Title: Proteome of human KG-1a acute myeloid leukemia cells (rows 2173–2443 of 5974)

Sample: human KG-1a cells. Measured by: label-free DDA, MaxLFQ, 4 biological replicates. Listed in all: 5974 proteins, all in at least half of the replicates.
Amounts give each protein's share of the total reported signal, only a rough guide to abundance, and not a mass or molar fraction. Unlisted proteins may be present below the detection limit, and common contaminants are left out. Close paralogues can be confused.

LSM6 (U6 snRNA-associated Sm-like protein LSm6): 59 ppm; COPZ1 (Coatomer subunit zeta-1): 59 ppm; PHF3 (PHD finger protein 3): 59 ppm; TNS3 (Tensin-3): 59 ppm; YKT6 (Synaptobrevin homolog YKT6): 59 ppm; POLR2E (DNA-directed RNA polymerases I, II, and III subunit RPABC1): 59 ppm; NFS1 (Cysteine desulfurase): 59 ppm; MIX23 (Protein MIX23): 59 ppm.
GNA15 (Guanine nucleotide-binding protein subunit alpha-15): 59 ppm; EIF2B4 (Translation initiation factor eIF2B subunit delta): 58 ppm; TASOR (Protein TASOR): 58 ppm; BAZ1A (Bromodomain adjacent to zinc finger domain protein 1A): 58 ppm; ARAP1 (Arf-GAP with Rho-GAP domain, ANK repeat and PH domain-containing protein 1): 58 ppm; IST1 (IST1 homolog): 58 ppm; INTS1 (Integrator complex subunit 1): 58 ppm; SEC61B (Protein transport protein Sec61 subunit beta): 58 ppm.
COASY (Bifunctional coenzyme A synthase): 58 ppm; TRIP13 (Pachytene checkpoint protein 2 homolog): 58 ppm; AGK (Acylglycerol kinase, mitochondrial): 58 ppm; UCK2 (Uridine-cytidine kinase 2): 58 ppm; GCLM (Glutamate--cysteine ligase regulatory subunit): 58 ppm; PSPH (Phosphoserine phosphatase): 58 ppm; RMC1 (Regulator of MON1-CCZ1 complex): 58 ppm; USP47 (Ubiquitin carboxyl-terminal hydrolase 47): 58 ppm.
MARK2 (Serine/threonine-protein kinase MARK2): 58 ppm; PHF6 (PHD finger protein 6): 58 ppm; UBE3A (Ubiquitin-protein ligase E3A): 58 ppm; ILVBL (2-hydroxyacyl-CoA lyase 2): 58 ppm; ATP5MK (ATP synthase F(0) complex subunit k, mitochondrial): 58 ppm; SUGP2 (SURP and G-patch domain-containing protein 2): 58 ppm; STRBP (Spermatid perinuclear RNA-binding protein): 58 ppm; PRKAA1 (5'-AMP-activated protein kinase catalytic subunit alpha-1): 57 ppm.
TMX3 (Protein disulfide-isomerase TMX3): 57 ppm; DIAPH2 (Protein diaphanous homolog 2): 57 ppm; NOL11 (Nucleolar protein 11): 57 ppm; NCOR1 (Nuclear receptor corepressor 1): 57 ppm; HGS (Hepatocyte growth factor-regulated tyrosine kinase substrate): 57 ppm; BCKDHA (2-oxoisovalerate dehydrogenase subunit alpha, mitochondrial): 57 ppm; CHAF1A (Chromatin assembly factor 1 subunit A): 57 ppm; ISG20L2 (Interferon-stimulated 20 kDa exonuclease-like 2): 57 ppm.
IPO11 (Importin-11): 57 ppm; TMED5 (Transmembrane emp24 domain-containing protein 5): 57 ppm; CUTA (Protein CutA): 57 ppm; PRPF38B (Pre-mRNA-splicing factor 38B): 57 ppm; RIOX2 (Ribosomal oxygenase 2): 57 ppm; COPS7B (COP9 signalosome complex subunit 7b): 57 ppm; TUBA1C (Tubulin alpha-1C chain): 57 ppm; GOPC (Golgi-associated PDZ and coiled-coil motif-containing protein): 57 ppm.
LAMTOR1 (Ragulator complex protein LAMTOR1): 57 ppm; AAMP (Angio-associated migratory cell protein): 57 ppm; E9PSI1 (Transmembrane 9 superfamily member): 57 ppm; WASHC2A (WASH complex subunit 2A): 57 ppm; RNF126 (E3 ubiquitin-protein ligase RNF126): 57 ppm; ARL8B (ADP-ribosylation factor-like protein 8B): 57 ppm; NELFCD (Negative elongation factor C/D): 56 ppm; PPIH (Peptidyl-prolyl cis-trans isomerase H): 56 ppm.
MRPL15 (Large ribosomal subunit protein uL15m): 56 ppm; PTBP3 (Polypyrimidine tract-binding protein 3): 56 ppm; AATF (Protein AATF): 56 ppm; NCOA5 (Nuclear receptor coactivator 5): 56 ppm; CTSB (Cathepsin B): 56 ppm; NEDD8 (NEDD8 ubiquitin like modifier): 56 ppm; LARP4B (La-related protein 4B): 56 ppm; SLC29A1 (Equilibrative nucleoside transporter 1): 56 ppm.
ZC3H18 (Zinc finger CCCH domain-containing protein 18): 56 ppm; NADK2 (NAD kinase 2, mitochondrial): 56 ppm; PPP4C (Serine/threonine-protein phosphatase 4 catalytic subunit): 56 ppm; LAS1L (Ribosomal biogenesis protein LAS1L): 56 ppm; NECTIN1 (Nectin-1): 56 ppm; PATL1 (Protein PAT1 homolog 1): 56 ppm; NMI (N-myc-interactor): 56 ppm; PPID (Peptidyl-prolyl cis-trans isomerase D): 56 ppm.
EXOSC9 (Exosome complex component RRP45): 56 ppm; SH3GLB2 (Endophilin-B2): 56 ppm; PIGS (GPI-anchor transamidase component PIGS): 56 ppm; HSPA14 (Heat shock 70 kDa protein 14): 56 ppm; TUBGCP3 (Gamma-tubulin complex component 3): 56 ppm; SCAF11 (Protein SCAF11): 56 ppm; NCOR2 (Nuclear receptor corepressor 2): 55 ppm; ADI1 (Acireductone dioxygenase): 55 ppm.
RPIA (Ribose-5-phosphate isomerase): 55 ppm; HDHD2 (Haloacid dehalogenase-like hydrolase domain-containing protein 2): 55 ppm; UBE2V2 (Ubiquitin-conjugating enzyme E2 variant 2): 55 ppm; FAM136A (Protein FAM136A): 55 ppm; PUM1 (Pumilio homolog 1): 55 ppm; FLYWCH2 (FLYWCH family member 2): 55 ppm; AGFG1 (Arf-GAP domain and FG repeat-containing protein 1): 55 ppm; OTUD6B (Deubiquitinase OTUD6B): 55 ppm.
ZNF512 (Zinc finger protein 512): 55 ppm; CTBP2 (C-terminal-binding protein 2): 55 ppm; MAX (Protein max): 55 ppm; INTS13 (Integrator complex subunit 13): 55 ppm; SCAMP1 (Secretory carrier-associated membrane protein 1): 55 ppm; ENY2 (Transcription and mRNA export factor ENY2): 55 ppm; LZIC (Protein LZIC): 55 ppm; CLCC1 (Chloride channel CLIC-like protein 1): 55 ppm.
MPI (Mannose-6-phosphate isomerase): 54 ppm; TNPO2 (Transportin-2): 54 ppm; NUP35 (Nucleoporin NUP35): 54 ppm; BRAT1 (Integrator complex assembly factor BRAT1): 54 ppm; RBM34 (RNA-binding protein 34): 54 ppm; MRPL49 (Large ribosomal subunit protein mL49): 54 ppm; MRPL39 (Large ribosomal subunit protein mL39): 54 ppm; SLC25A12 (Electrogenic aspartate/glutamate antiporter SLC25A12, mitochondrial): 54 ppm.
TRAPPC3 (Trafficking protein particle complex subunit 3): 54 ppm; ATP5PF (ATP synthase peripheral stalk subunit F6, mitochondrial): 54 ppm; CDK5RAP3 (CDK5 regulatory subunit-associated protein 3): 54 ppm; GNA13 (Guanine nucleotide-binding protein subunit alpha-13): 54 ppm; EIF2B5 (Translation initiation factor eIF2B subunit epsilon): 54 ppm; SMAD3 (Mothers against decapentaplegic homolog 3): 54 ppm; CYFIP2 (Cytoplasmic FMR1-interacting protein 2): 54 ppm; PIK3R1 (Phosphatidylinositol 3-kinase regulatory subunit alpha): 54 ppm.
DPP9 (Dipeptidyl peptidase 9): 54 ppm; C8orf33 (UPF0488 protein C8orf33): 54 ppm; RAB21 (Ras-related protein Rab-21): 54 ppm; CD47 (Leukocyte surface antigen CD47): 54 ppm; SPEN (Msx2-interacting protein): 54 ppm; BAX (Apoptosis regulator BAX): 54 ppm; RBM6 (RNA-binding protein 6): 54 ppm; CWC22 (Pre-mRNA-splicing factor CWC22 homolog): 54 ppm.
TUBGCP2 (Gamma-tubulin complex component 2): 53 ppm; TTC1 (Tetratricopeptide repeat protein 1): 53 ppm; TACC1 (Transforming acidic coiled-coil-containing protein 1): 53 ppm; VWA8 (von Willebrand factor A domain-containing protein 8): 53 ppm; LSM2 (U6 snRNA-associated Sm-like protein LSm2): 53 ppm; OXA1L (Mitochondrial inner membrane protein OXA1L): 53 ppm; ATP5ME (ATP synthase F(0) complex subunit e, mitochondrial): 53 ppm; ARID2 (AT-rich interactive domain-containing protein 2): 53 ppm.
RRP15 (RRP15-like protein): 53 ppm; SLC16A3 (Monocarboxylate transporter 4): 53 ppm; PRAM1 (PML-RARA-regulated adapter molecule 1): 53 ppm; POLE (DNA polymerase epsilon catalytic subunit A): 53 ppm; GMPR2 (GMP reductase 2): 53 ppm; TESC (Calcineurin B homologous protein 3): 53 ppm; STXBP3 (Syntaxin-binding protein 3): 53 ppm; NDUFB11 (NADH dehydrogenase [ubiquinone] 1 beta subcomplex subunit 11, mitochondrial): 53 ppm.
POLR2C (DNA-directed RNA polymerase II subunit RPB3): 53 ppm; TARS2 (Threonine--tRNA ligase, mitochondrial): 52 ppm; ACOT2 (Acyl-coenzyme A thioesterase 2, mitochondrial): 52 ppm; SEPTIN11 (Septin-11): 52 ppm; RAB27A (Ras-related protein Rab-27A): 52 ppm; CCDC50 (Coiled-coil domain-containing protein 50): 52 ppm; CHID1 (Chitinase domain-containing protein 1): 52 ppm; SDAD1 (Protein SDA1 homolog): 52 ppm.
WDR75 (WD repeat-containing protein 75): 52 ppm; PPP1R10 (Serine/threonine-protein phosphatase 1 regulatory subunit 10): 52 ppm; TRMT6 (tRNA (adenine(58)-N(1))-methyltransferase non-catalytic subunit TRM6): 52 ppm; MRPS34 (Small ribosomal subunit protein mS34): 52 ppm; CASP8 (Caspase-8): 52 ppm; CLIC2 (Chloride intracellular channel protein 2): 52 ppm; GID8 (Glucose-induced degradation protein 8 homolog): 52 ppm; BNIP1 (Vesicle transport protein SEC20): 52 ppm.
MRPS35 (Small ribosomal subunit protein mS35): 51 ppm; RAD23A (UV excision repair protein RAD23 homolog A): 51 ppm; BAG5 (BAG family molecular chaperone regulator 5): 51 ppm; WDR26 (WD repeat-containing protein 26): 51 ppm; GOLIM4 (Golgi integral membrane protein 4): 51 ppm; NBAS (NBAS subunit of NRZ tethering complex): 51 ppm; NIPSNAP3A (Protein NipSnap homolog 3A): 51 ppm; SNAP29 (Synaptosomal-associated protein 29): 51 ppm.
RER1 (Protein RER1): 51 ppm; AP2S1 (AP-2 complex subunit sigma): 51 ppm; ANKHD1 (Ankyrin repeat and KH domain-containing protein 1): 51 ppm; STING1 (Stimulator of interferon genes protein): 51 ppm; WRN (Bifunctional 3'-5' exonuclease/ATP-dependent helicase WRN): 51 ppm; LSS (Lanosterol synthase): 51 ppm; NOP9 (Nucleolar protein 9): 51 ppm; RABL6 (Rab-like protein 6): 51 ppm.
PPWD1 (Peptidylprolyl isomerase domain and WD repeat-containing protein 1): 51 ppm; UTP3 (Something about silencing protein 10): 51 ppm; YES1 (Tyrosine-protein kinase Yes): 51 ppm; CCDC22 (Coiled-coil domain-containing protein 22): 51 ppm; ACOX1 (Peroxisomal acyl-coenzyme A oxidase 1): 51 ppm; FOCAD (Focadhesin): 51 ppm; SLC2A3/SLC2A14 (Solute carrier family 2, facilitated glucose transporter member 3): 51 ppm; FHL3 (Four and a half LIM domains protein 3): 51 ppm.
CSTF2 (Cleavage stimulation factor subunit 2): 51 ppm; NIP7 (60S ribosome subunit biogenesis protein NIP7 homolog): 51 ppm; MAPK1IP1L (MAPK-interacting and spindle-stabilizing protein-like): 51 ppm; ZNF143 (Zinc finger protein 143): 51 ppm; RRP7A (Ribosomal RNA-processing protein 7 homolog A): 51 ppm; PPIE (Peptidyl-prolyl cis-trans isomerase E): 51 ppm; METTL3 (N(6)-adenosine-methyltransferase catalytic subunit METTL3): 51 ppm; CWF19L1 (CWF19-like protein 1): 51 ppm.
ZFP91 (E3 ubiquitin-protein ligase ZFP91): 50 ppm; AKR7A2 (Aflatoxin B1 aldehyde reductase member 2): 50 ppm; PEX14 (Peroxisomal membrane protein PEX14): 50 ppm; METTL13 (eEF1A lysine and N-terminal methyltransferase): 50 ppm; SERF2 (Small EDRK-rich factor 2): 50 ppm; EIF1AD (Probable RNA-binding protein EIF1AD): 50 ppm; NPTN (Neuroplastin): 50 ppm; AGL (Glycogen debranching enzyme): 50 ppm.
NDC80 (Kinetochore protein NDC80 homolog): 50 ppm; CERS2 (Ceramide synthase 2): 50 ppm; BRD3 (Bromodomain-containing protein 3): 50 ppm; CNOT9 (CCR4-NOT transcription complex subunit 9): 50 ppm; NUDCD2 (NudC domain-containing protein 2): 50 ppm; RNF2 (E3 ubiquitin-protein ligase RING2): 50 ppm; SELENOH (Selenoprotein H): 50 ppm; CRLF3 (Cytokine receptor-like factor 3): 50 ppm.
AFG2A (ATPase family gene 2 protein homolog A): 50 ppm; PRIM2 (DNA primase large subunit): 50 ppm; USP34 (Ubiquitin carboxyl-terminal hydrolase 34): 50 ppm; XPOT (Exportin-T): 50 ppm; ADISSP (Adipose-secreted signaling protein): 50 ppm; COPG2 (Coatomer subunit gamma-2): 50 ppm; MRI1 (Methylthioribose-1-phosphate isomerase): 50 ppm; FXN (Frataxin, mitochondrial): 50 ppm.
NFKB2 (Nuclear factor NF-kappa-B p100 subunit): 50 ppm; LCLAT1 (Lysocardiolipin acyltransferase 1): 50 ppm; PSMF1 (Proteasome inhibitor PI31 subunit): 50 ppm; EHMT1 (Histone-lysine N-methyltransferase EHMT1): 50 ppm; PRP4K (Serine/threonine-protein kinase PRP4 homolog): 50 ppm; NUP88 (Nuclear pore complex protein Nup88): 49 ppm; UTP18 (U3 small nucleolar RNA-associated protein 18 homolog): 49 ppm; CD59 (CD59 glycoprotein): 49 ppm.
OSTF1 (Osteoclast-stimulating factor 1): 49 ppm; RAB32 (Ras-related protein Rab-32): 49 ppm; ATL2 (Atlastin-2): 49 ppm; POLA1 (DNA polymerase alpha catalytic subunit): 49 ppm; LPCAT1 (Lysophosphatidylcholine acyltransferase 1): 49 ppm; TK1 (Thymidine kinase): 49 ppm; BICD2 (Protein bicaudal D homolog 2): 49 ppm; IMPDH1 (Inosine-5'-monophosphate dehydrogenase 1): 49 ppm.
DIABLO (Diablo IAP-binding mitochondrial protein): 49 ppm; STX4 (Syntaxin-4): 49 ppm; SURF6 (Surfeit locus protein 6): 49 ppm; TM9SF3 (Transmembrane 9 superfamily member 3): 49 ppm; ZC3H7A (Zinc finger CCCH domain-containing protein 7A): 49 ppm; PCF11 (Pre-mRNA cleavage complex 2 protein Pcf11): 49 ppm; ATM (Serine-protein kinase ATM): 49 ppm; SPCS3 (Signal peptidase complex subunit 3): 49 ppm.
NCAPD3 (Condensin-2 complex subunit D3): 49 ppm; VIRMA (Protein virilizer homolog): 49 ppm; RUFY3 (Protein RUFY3): 49 ppm; SEC24D (Protein transport protein Sec24D): 49 ppm; NAA25 (N-alpha-acetyltransferase 25, NatB auxiliary subunit): 49 ppm; WASHC5 (WASH complex subunit 5): 49 ppm; TACC3 (Transforming acidic coiled-coil-containing protein 3): 49 ppm; BMI1 (Polycomb complex protein BMI-1): 49 ppm.
WDR33 (pre-mRNA 3' end processing protein WDR33): 49 ppm; ARMC8 (Armadillo repeat-containing protein 8): 48 ppm; LSM1 (U6 snRNA-associated Sm-like protein LSm1): 48 ppm; MTPAP (Poly(A) RNA polymerase, mitochondrial): 48 ppm; L2HGDH (L-2-hydroxyglutarate dehydrogenase, mitochondrial): 48 ppm; EXOSC8 (Exosome complex component RRP43): 48 ppm; GNAQ (Guanine nucleotide-binding protein G(q) subunit alpha): 48 ppm; COX6A1 (Cytochrome c oxidase subunit 6A1, mitochondrial): 48 ppm.
PAK1 (Serine/threonine-protein kinase PAK 1): 48 ppm; NDUFA7 (NADH dehydrogenase [ubiquinone] 1 alpha subcomplex subunit 7): 48 ppm; GEMIN4 (Gem-associated protein 4): 48 ppm; XRCC4 (DNA repair protein XRCC4): 48 ppm; HACD3 (Very-long-chain (3R)-3-hydroxyacyl-CoA dehydratase 3): 48 ppm; PRPF38A (Pre-mRNA-splicing factor 38A): 48 ppm; PSMG1 (Proteasome assembly chaperone 1): 48 ppm; HIBADH (3-hydroxyisobutyrate dehydrogenase, mitochondrial): 48 ppm.
PRPSAP2 (Phosphoribosyl pyrophosphate synthase-associated protein 2): 48 ppm; MGST3 (Glutathione S-transferase 3, mitochondrial): 48 ppm; TMED4 (Transmembrane emp24 domain-containing protein 4): 48 ppm; IDH3G (Isocitrate dehydrogenase [NAD] subunit gamma, mitochondrial): 48 ppm; STUB1 (E3 ubiquitin-protein ligase CHIP): 48 ppm; ADPGK (ADP-dependent glucokinase): 48 ppm; BRI3BP (BRI3-binding protein): 48 ppm; ESAM (Endothelial cell-selective adhesion molecule): 48 ppm.
URI1 (Unconventional prefoldin RPB5 interactor 1): 48 ppm; BIN1 (Myc box-dependent-interacting protein 1): 48 ppm; SUPV3L1 (ATP-dependent RNA helicase SUPV3L1, mitochondrial): 48 ppm; GLYR1 (Cytokine-like nuclear factor N-PAC): 48 ppm; SRSF4 (Serine/arginine-rich splicing factor 4): 47 ppm; PPIL4 (Peptidyl-prolyl cis-trans isomerase-like 4): 47 ppm; NSD2 (Histone-lysine N-methyltransferase NSD2): 47 ppm.